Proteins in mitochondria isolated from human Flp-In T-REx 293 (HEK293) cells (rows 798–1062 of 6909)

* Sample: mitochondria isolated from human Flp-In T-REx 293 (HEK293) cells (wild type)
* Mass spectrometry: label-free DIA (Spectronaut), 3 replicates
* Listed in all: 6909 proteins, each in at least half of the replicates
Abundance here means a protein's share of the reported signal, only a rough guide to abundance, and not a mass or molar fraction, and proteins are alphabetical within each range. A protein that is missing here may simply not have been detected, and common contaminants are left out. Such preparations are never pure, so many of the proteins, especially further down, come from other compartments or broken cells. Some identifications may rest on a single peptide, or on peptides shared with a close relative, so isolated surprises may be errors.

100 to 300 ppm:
AARS2 (Alanine--tRNA ligase, mitochondrial): known location: mitochondrion; ABCB10 (ATP-binding cassette sub-family B member 10, mitochondrial): known location: mitochondrion; ABHD10 (Palmitoyl-protein thioesterase ABHD10, mitochondrial): known location: mitochondrion; ACAD9 (Complex I assembly factor ACAD9, mitochondrial): known location: mitochondrion; ACADVL (Very long-chain specific acyl-CoA dehydrogenase, mitochondrial): known location: mitochondrion; ACTR1A (Alpha-centractin): known location: cytoplasm and cytoskeleton; ACTR3 (Actin-related protein 3): known location: cytoplasm and cytoskeleton; ALDH1A2 (Retinal dehydrogenase 2): known location: cytoplasm; ALDH4A1 (Delta-1-pyrroline-5-carboxylate dehydrogenase, mitochondrial): known location: mitochondrion; ALDH5A1 (Succinate-semialdehyde dehydrogenase, mitochondrial): known location: mitochondrion; ALDH6A1 (Methylmalonate-semialdehyde/malonate-semialdehyde dehydrogenase [acylating], mitochondrial): known location: mitochondrion; AP1B1 (AP-1 complex subunit beta-1): known location: Golgi and cytoplasmic vesicle; AP2A2 (AP-2 complex subunit alpha-2): known location: cell membrane and membrane; APEX1 (DNA repair nuclease/redox regulator APEX1): known location: nucleus and nucleolus; ARG2 (Arginase-2, mitochondrial): known location: mitochondrion; ARL6IP1 (ADP-ribosylation factor-like protein 6-interacting protein 1): known location: endomembrane system and endoplasmic reticulum; ATP6V1G1 (V-type proton ATPase subunit G 1): known location: apical cell membrane; BCKDHB (2-oxoisovalerate dehydrogenase subunit beta, mitochondrial): known location: mitochondrion.
BET1 (BET1 homolog): known location: endoplasmic reticulum and Golgi; BET1L (BET1-like protein): known location: Golgi; CAPZA1 (F-actin-capping protein subunit alpha-1): known location: cytoplasm and cytoskeleton; CAV1 (Caveolin-1): known location: Golgi and cell membrane; CCDC124 (Coiled-coil domain-containing protein 124): known location: cytoplasm and cytoskeleton; CCDC134 (Coiled-coil domain-containing protein 134): known location: endoplasmic reticulum and secreted; CCDC167 (Coiled-coil domain-containing protein 167): known location: membrane; CD55 (Complement decay-accelerating factor): known location: cell membrane and secreted; CD99L2 (CD99 antigen-like protein 2): known location: cell membrane and cell junction; CDH2 (Cadherin-2): known location: cell membrane and sarcolemma; CDK5RAP3 (CDK5 regulatory subunit-associated protein 3): known location: endoplasmic reticulum and cytoplasm; CHP1 (Calcineurin B homologous protein 1): known location: nucleus and cytoplasm; CLPB (Mitochondrial disaggregase): known location: mitochondrion; CLPTM1 (Putative lipid scramblase CLPTM1): known location: membrane; CLTB (Clathrin light chain B): known location: cytoplasmic vesicle membrane and membrane; CNBP (CCHC-type zinc finger nucleic acid binding protein): known location: nucleus and cytoplasm; CNPY3 (Protein canopy homolog 3): known location: endoplasmic reticulum; COMTD1 (Catechol O-methyltransferase domain-containing protein 1): known location: membrane.
COQ8A (Atypical kinase COQ8A, mitochondrial): known location: mitochondrion; CORO1C (Coronin-1C): known location: cell membrane and cell projection; CORO7 (Coronin-7): known location: Golgi and cytoplasmic vesicle; COX15 (Heme A synthase COX15): known location: mitochondrion; COX20 (Cytochrome c oxidase assembly protein COX20, mitochondrial): known location: mitochondrion; CPD (Carboxypeptidase D): known location: cell membrane; CREG1 (Protein CREG1): known location: secreted; CST3 (Cystatin-C): known location: secreted; CTNNB1 (Catenin beta-1): known location: cytoplasm and nucleus; CTNND1 (Catenin delta-1): known location: cell junction and adherens junction; CTSZ (Cathepsin Z): known location: lysosome; CYCS (Cytochrome c): known location: mitochondrion; CYP51A1 (Lanosterol 14-alpha demethylase): known location: endoplasmic reticulum and microsome membrane; DDT (D-dopachrome decarboxylase): known location: cytoplasm; DDX17 (Probable ATP-dependent RNA helicase DDX17): known location: nucleus and nucleolus; DDX3X (ATP-dependent RNA helicase DDX3X): known location: cell membrane and nucleus; DDX6 (Probable ATP-dependent RNA helicase DDX6): known location: cytoplasm and p-body; DEGS1 (Sphingolipid delta(4)-desaturase DES1): known location: mitochondrion and endoplasmic reticulum.
DHX9 (ATP-dependent RNA helicase A): known location: nucleus and nucleoplasm; DNAJC8 (DnaJ homolog subfamily C member 8): known location: nucleus; DYNC1H1 (Cytoplasmic dynein 1 heavy chain 1): known location: cytoplasm and cytoskeleton; DYNC1I2 (Cytoplasmic dynein 1 intermediate chain 2): known location: cytoplasm and cytoskeleton; EBP (3-beta-hydroxysteroid-Delta(8),Delta(7)-isomerase): known location: endoplasmic reticulum and nucleus; EDF1 (Endothelial differentiation-related factor 1): known location: cytoplasm and nucleus; EFNB1 (Ephrin-B1): known location: cell membrane and membrane raft; EHD4 (EH domain-containing protein 4): known location: early endosome membrane and recycling endosome membrane; EIF3K (Eukaryotic translation initiation factor 3 subunit K): known location: nucleus and cytoplasm; EIF4G1 (Eukaryotic translation initiation factor 4 gamma 1): known location: cytoplasm and nucleus; ELOVL5 (Very long chain fatty acid elongase 5): known location: endoplasmic reticulum and cell projection; EMC10 (ER membrane protein complex subunit 10): known location: endoplasmic reticulum and secreted; EMC2 (ER membrane protein complex subunit 2): known location: endoplasmic reticulum; EMC7 (Endoplasmic reticulum membrane protein complex subunit 7): known location: endoplasmic reticulum; EMC8 (ER membrane protein complex subunit 8): known location: endoplasmic reticulum; ENDOG (Endonuclease G, mitochondrial): known location: mitochondrion; F11R (Junctional adhesion molecule A): known location: cell junction and tight junction; FAM136A (Protein FAM136A).
FECH (Ferrochelatase, mitochondrial): known location: mitochondrion; FIS1 (Mitochondrial fission 1 protein): known location: mitochondrion and peroxisome; FKBP1A (Peptidyl-prolyl cis-trans isomerase FKBP1A): known location: cytoplasm and cytosol; FKBP3 (Peptidyl-prolyl cis-trans isomerase FKBP3): known location: nucleus; G6PC3 (Glucose-6-phosphatase 3): known location: endoplasmic reticulum; GALNT2 (Polypeptide N-acetylgalactosaminyltransferase 2): known location: Golgi and secreted; GATC (Glutamyl-tRNA(Gln) amidotransferase subunit C, mitochondrial): known location: mitochondrion; GFM1 (Elongation factor G, mitochondrial): known location: mitochondrion; GHITM (Growth hormone-inducible transmembrane protein): known location: mitochondrion; GIPC1 (PDZ domain-containing protein GIPC1): known location: cytoplasm and membrane; GLG1 (Golgi apparatus protein 1): known location: Golgi and cytoplasm; GM2A (Ganglioside GM2 activator): known location: lysosome; GNA11 (Guanine nucleotide-binding protein subunit alpha-11): known location: cell membrane and cytoplasm; GNA13 (Guanine nucleotide-binding protein subunit alpha-13): known location: cell membrane and melanosome; GNAI2 (Guanine nucleotide-binding protein G(i) subunit alpha-2): known location: cytoplasm and cytoskeleton; GNAQ (Guanine nucleotide-binding protein G(q) subunit alpha): known location: cell membrane and Golgi; GPD2 (Glycerol-3-phosphate dehydrogenase, mitochondrial): known location: mitochondrion; H1-10 (Histone H1.10): known location: nucleus and chromosome.
HARS1 (Histidine--tRNA ligase, cytoplasmic): known location: cytoplasm; HIBCH (3-hydroxyisobutyryl-CoA hydrolase, mitochondrial): known location: mitochondrion; HNRNPF (Heterogeneous nuclear ribonucleoprotein F): known location: nucleus and nucleoplasm; HSPB1 (Heat shock protein beta-1): known location: cytoplasm and nucleus; IBA57 (Iron-sulfur cluster assembly factor IBA57, mitochondrial): known location: mitochondrion; IDH3G (Isocitrate dehydrogenase [NAD] subunit gamma, mitochondrial): known location: mitochondrion; ILF2 (Interleukin enhancer-binding factor 2): known location: nucleus and nucleolus; INO80 (Chromatin-remodeling ATPase INO80): known location: cytoplasm and nucleus; KCTD12 (BTB/POZ domain-containing protein KCTD12): known location: presynaptic cell membrane and postsynaptic cell membrane; KHDRBS1 (KH domain-containing, RNA-binding, signal transduction-associated protein 1): known location: nucleus and cytoplasm; KPNA2 (Importin subunit alpha-1): known location: cytoplasm and nucleus; KPNB1 (Importin subunit beta-1): known location: cytoplasm and nucleus; KTN1 (Kinectin): known location: endoplasmic reticulum; LAMC1 (Laminin subunit gamma-1): known location: secreted and extracellular space; LAMTOR1 (Ragulator complex protein LAMTOR1): known location: lysosome and late endosome membrane; LAP3 (Cytosol aminopeptidase): known location: cytoplasm; LCLAT1 (Lysocardiolipin acyltransferase 1): known location: endoplasmic reticulum; LGALS3 (Galectin-3): known location: cytoplasm and nucleus.
LNPK (Endoplasmic reticulum junction formation protein lunapark): known location: endoplasmic reticulum; LPCAT1 (Lysophosphatidylcholine acyltransferase 1): known location: endoplasmic reticulum and Golgi; LSM14A (Protein LSM14 homolog A): known location: cytoplasm and p-body; LSM7 (U6 snRNA-associated Sm-like protein LSm7): known location: nucleus; LSS (Lanosterol synthase): known location: endoplasmic reticulum; MAL2 (Protein MAL2): known location: cell membrane and apical cell membrane; MAPRE1 (Microtubule-associated protein RP/EB family member 1): known location: cytoplasm and cytoskeleton; MCAT (Malonyl-CoA-acyl carrier protein transacylase, mitochondrial): known location: mitochondrion; MICOS10 (MICOS complex subunit MIC10): known location: mitochondrion; MIEF1 (Mitochondrial ribosome and complex I assembly factor AltMIEF1): known location: mitochondrion; MLEC (Malectin): known location: endoplasmic reticulum; MMUT (Methylmalonyl-CoA mutase, mitochondrial): known location: mitochondrion and cytoplasm; MRPL1 (Large ribosomal subunit protein uL1m): known location: mitochondrion; MRPL18 (Large ribosomal subunit protein uL18m): known location: mitochondrion; MRPL2 (Large ribosomal subunit protein uL2m): known location: mitochondrion; MRPL20 (Large ribosomal subunit protein bL20m): known location: mitochondrion; MRPL28 (Large ribosomal subunit protein bL28m): known location: mitochondrion; MRPL39 (Large ribosomal subunit protein mL39): known location: mitochondrion.
MRPL44 (Large ribosomal subunit protein mL44): known location: mitochondrion; MRPL47 (Large ribosomal subunit protein uL29m): known location: mitochondrion; MRPS2 (Small ribosomal subunit protein uS2m): known location: mitochondrion; MRPS24 (Small ribosomal subunit protein uS3m): known location: mitochondrion; MRPS26 (Small ribosomal subunit protein mS26): known location: mitochondrion; MRPS35 (Small ribosomal subunit protein mS35): known location: mitochondrion; MRPS5 (Small ribosomal subunit protein uS5m): known location: mitochondrion; MRPS9 (Small ribosomal subunit protein uS9m): known location: mitochondrion; MTCH2 (Mitochondrial carrier homolog 2): known location: mitochondrion; MTFP1 (Mitochondrial fission process protein 1): known location: mitochondrion; MYDGF (Myeloid-derived growth factor): known location: secreted and endoplasmic reticulum; MYO1B (Unconventional myosin-Ib); MYO1D (Unconventional myosin-Id): known location: cytoplasm and perikaryon; NACA (Nascent polypeptide-associated complex subunit alpha, muscle-specific form): known location: cytoplasm and nucleus; NADK2 (NAD kinase 2, mitochondrial): known location: mitochondrion; NAP1L1 (Nucleosome assembly protein 1-like 1): known location: nucleus and melanosome; NCLN (BOS complex subunit NCLN): known location: endoplasmic reticulum; NDUFA10 (NADH dehydrogenase [ubiquinone] 1 alpha subcomplex subunit 10, mitochondrial): known location: mitochondrion.
NDUFB2 (NADH dehydrogenase [ubiquinone] 1 beta subcomplex subunit 2, mitochondrial): known location: mitochondrion; NDUFB5 (NADH dehydrogenase [ubiquinone] 1 beta subcomplex subunit 5, mitochondrial): known location: mitochondrion; NDUFB9 (NADH dehydrogenase [ubiquinone] 1 beta subcomplex subunit 9): known location: mitochondrion; NDUFS6 (NADH dehydrogenase [ubiquinone] iron-sulfur protein 6, mitochondrial): known location: mitochondrion; NDUFV1 (NADH dehydrogenase [ubiquinone] flavoprotein 1, mitochondrial): known location: mitochondrion; NDUFV3 (NADH dehydrogenase [ubiquinone] flavoprotein 3, mitochondrial): known location: mitochondrion; NECTIN2 (Nectin-2): known location: cell membrane; NEDD8 (Ubiquitin-like protein NEDD8): known location: nucleus; NFU1 (NFU1 iron-sulfur cluster scaffold homolog, mitochondrial): known location: mitochondrion and cytoplasm; NME4 (Nucleoside diphosphate kinase, mitochondrial): known location: mitochondrion; NOMO3/NOMO2 (BOS complex subunit NOMO3): known location: endoplasmic reticulum; NONO (Non-POU domain-containing octamer-binding protein): known location: nucleus and nucleolus; NPC2 (NPC intracellular cholesterol transporter 2): known location: secreted and endoplasmic reticulum; NUCB1 (Nucleobindin-1): known location: Golgi and cytoplasm; NUDC (Nuclear migration protein nudC): known location: cytoplasm and cytoskeleton; NUP62 (Nuclear pore glycoprotein p62): known location: nucleus and nuclear pore complex; OGDH (2-oxoglutarate dehydrogenase complex component E1): known location: mitochondrion and nucleus; OPA1 (Dynamin-like GTPase OPA1, mitochondrial): known location: mitochondrion.
P3H1 (Prolyl 3-hydroxylase 1): known location: endoplasmic reticulum and secreted; PABPC4 (Polyadenylate-binding protein 4): known location: cytoplasm; PDAP1 (28 kDa heat- and acid-stable phosphoprotein); PDCD5 (Programmed cell death protein 5); PDCD6IP (Programmed cell death 6-interacting protein): known location: cytoplasm and cytosol; PDF (Peptide deformylase, mitochondrial): known location: mitochondrion; PDHX (Pyruvate dehydrogenase protein X component, mitochondrial): known location: mitochondrion; PEBP1 (Phosphatidylethanolamine-binding protein 1): known location: cytoplasm; PGAM1 (Phosphoglycerate mutase 1); PLOD1 (Procollagen-lysine,2-oxoglutarate 5-dioxygenase 1): known location: rough endoplasmic reticulum membrane; PNPT1 (Polyribonucleotide nucleotidyltransferase 1, mitochondrial): known location: cytoplasm and mitochondrion; POR (NADPH--cytochrome P450 reductase): known location: endoplasmic reticulum; PPA2 (Inorganic pyrophosphatase 2, mitochondrial): known location: mitochondrion; PPP2R1A (Serine/threonine-protein phosphatase 2A 65 kDa regulatory subunit A alpha isoform): known location: cytoplasm and nucleus; PPT1 (Palmitoyl-protein thioesterase 1): known location: lysosome and secreted; PREB (Guanine nucleotide-exchange factor SEC12): known location: endoplasmic reticulum and nucleus; PROCR (Endothelial protein C receptor): known location: membrane; PTCD3 (Small ribosomal subunit protein mS39): known location: mitochondrion.
PTK7 (Inactive tyrosine-protein kinase 7): known location: membrane and cell junction; PUS1 (Pseudouridylate synthase 1 homolog): known location: mitochondrion and nucleus; RAB13 (Ras-related protein Rab-13): known location: cell membrane and cytoplasmic vesicle membrane; RAB14 (Ras-related protein Rab-14): known location: recycling endosome and early endosome membrane; RAB9A (Ras-related protein Rab-9A): known location: cell membrane and endoplasmic reticulum; RABL3 (Rab-like protein 3); RALB (Ras-related protein Ral-B): known location: cell membrane and midbody; RAP2A (Ras-related protein Rap-2a): known location: midbody and cell projection; RBM8A (RNA-binding protein 8A): known location: nucleus and cytoplasm; RBMX (RNA-binding motif protein, X chromosome): known location: nucleus; RCC2 (Protein RCC2): known location: nucleus and nucleolus; RETREG3 (Reticulophagy regulator 3): known location: endoplasmic reticulum; RHOB (Rho-related GTP-binding protein RhoB): known location: late endosome membrane and cell membrane; RHOT1 (Mitochondrial Rho GTPase 1): known location: mitochondrion; RHOT2 (Mitochondrial Rho GTPase 2): known location: mitochondrion; RIDA (2-iminobutanoate/2-iminopropanoate deaminase): known location: cytoplasm and nucleus; RMDN3 (Regulator of microtubule dynamics protein 3): known location: mitochondrion and cytoplasm; RNASEH2A (Ribonuclease H2 subunit A): known location: nucleus.
RP2 (Protein XRP2): known location: cell membrane and cell projection; RPL28 (Large ribosomal subunit protein eL28): known location: cytoplasm; RPL3 (Large ribosomal subunit protein uL3): known location: nucleus and nucleolus; RPL32 (Large ribosomal subunit protein eL32): known location: cytoplasm; RPS11 (Small ribosomal subunit protein uS17): known location: cytoplasm and nucleus; RPS17 (Small ribosomal subunit protein eS17): known location: cytoplasm and nucleus; RPS7 (Small ribosomal subunit protein eS7): known location: cytoplasm and cytoskeleton; RRBP1 (Ribosome-binding protein 1): known location: endoplasmic reticulum; SACM1L (Phosphatidylinositol-3-phosphatase SAC1): known location: endoplasmic reticulum and Golgi; SCAMP1 (Secretory carrier-associated membrane protein 1): known location: Golgi and recycling endosome membrane; SDF2L1 (Stromal cell-derived factor 2-like protein 1): known location: endoplasmic reticulum; SEC62 (Translocation protein SEC62): known location: endoplasmic reticulum; SET (Protein SET): known location: cytoplasm and cytosol; SFXN4 (Sideroflexin-4): known location: mitochondrion; SHMT1 (Serine hydroxymethyltransferase, cytosolic): known location: cytoplasm; SLC12A2 (Solute carrier family 12 member 2): known location: basolateral cell membrane; SLC17A5 (Sialin): known location: basolateral cell membrane and cytoplasmic vesicle; SLC1A3 (Excitatory amino acid transporter 1): known location: cell membrane.
SLC25A10 (Mitochondrial dicarboxylate carrier): known location: mitochondrion; SLC38A1 (Sodium-coupled neutral amino acid symporter 1): known location: cell membrane; SLC7A1 (High affinity cationic amino acid transporter 1): known location: cell membrane; SMO (Protein smoothened): known location: cell membrane and cell projection; SNRPC (U1 small nuclear ribonucleoprotein C): known location: nucleus; SNU13 (NHP2-like protein 1): known location: nucleus and nucleolus; SNX3 (Sorting nexin-3): known location: early endosome and cytoplasmic vesicle; SRSF10 (Serine/arginine-rich splicing factor 10): known location: nucleus and cytoplasm; SRSF9 (Serine/arginine-rich splicing factor 9): known location: nucleus; STK26 (Serine/threonine-protein kinase 26): known location: cytoplasm and Golgi; STT3B (Dolichyl-diphosphooligosaccharide--protein glycosyltransferase subunit STT3B): known location: endoplasmic reticulum; STUB1 (E3 ubiquitin-protein ligase CHIP): known location: cytoplasm and nucleus; STX12 (Syntaxin-12): known location: endosome membrane and Golgi; STX4 (Syntaxin-4): known location: cell membrane and cell projection; STX8 (Syntaxin-8): known location: membrane; STXBP3 (Syntaxin-binding protein 3): known location: cytoplasm and cytosol; SUGT1 (Protein SGT1 homolog): known location: cytoplasm and nucleus; SUMF2 (Inactive C-alpha-formylglycine-generating enzyme 2): known location: endoplasmic reticulum.
SUMO1 (Small ubiquitin-related modifier 1): known location: nucleus and cytoplasm; SUPV3L1 (ATP-dependent RNA helicase SUPV3L1, mitochondrial): known location: nucleus and mitochondrion; SYNGR2 (Synaptogyrin-2): known location: cytoplasmic vesicle membrane and cytoplasmic vesicle; TACO1 (Translational activator of cytochrome c oxidase 1): known location: mitochondrion; TAGLN2 (Transgelin-2); TARS2 (Threonine--tRNA ligase, mitochondrial): known location: mitochondrion; TIMM22 (Mitochondrial import inner membrane translocase subunit Tim22): known location: mitochondrion; TIMM23 (Mitochondrial import inner membrane translocase subunit Tim23): known location: mitochondrion; TIMMDC1 (Complex I assembly factor TIMMDC1, mitochondrial): known location: mitochondrion; TM9SF4 (Transmembrane 9 superfamily member 4): known location: membrane and Golgi; TMEM205 (Transmembrane protein 205): known location: membrane; TMEM30A (Cell cycle control protein 50A): known location: membrane and cell membrane; TMEM33 (Transmembrane protein 33): known location: endoplasmic reticulum and melanosome; TMEM65 (Transmembrane protein 65): known location: cell membrane and mitochondrion; TMUB1 (Transmembrane and ubiquitin-like domain-containing protein 1): known location: membrane and postsynaptic cell membrane; TMX3 (Protein disulfide-isomerase TMX3): known location: endoplasmic reticulum; TPM4 (Tropomyosin alpha-4 chain): known location: cytoplasm and cytoskeleton; TRIAP1 (TP53-regulated inhibitor of apoptosis 1): known location: mitochondrion.
TTC19 (Tetratricopeptide repeat protein 19, mitochondrial): known location: mitochondrion; U2AF1 (Splicing factor U2AF 35 kDa subunit): known location: nucleus; U2AF2 (Splicing factor U2AF 65 kDa subunit): known location: nucleus; UBE2D3/UBE2D2 (Ubiquitin-conjugating enzyme E2 D3): known location: cell membrane and endosome membrane; UBE2L3 (Ubiquitin-conjugating enzyme E2 L3): known location: nucleus and cytoplasm; UBE2M (NEDD8-conjugating enzyme Ubc12); UBE2V2 (Ubiquitin-conjugating enzyme E2 variant 2); UQCC1 (Ubiquinol-cytochrome c reductase complex assembly factor 1): known location: mitochondrion and cytoplasmic vesicle; VAT1 (Synaptic vesicle membrane protein VAT-1 homolog): known location: cytoplasm and mitochondrion; XRCC6 (X-ray repair cross-complementing protein 6): known location: nucleus and chromosome; YARS2 (Tyrosine--tRNA ligase, mitochondrial): known location: mitochondrion; YES1 (Tyrosine-protein kinase Yes): known location: cell membrane and cytoplasm; ZMPSTE24 (CAAX prenyl protease 1 homolog): known location: endoplasmic reticulum and nucleus.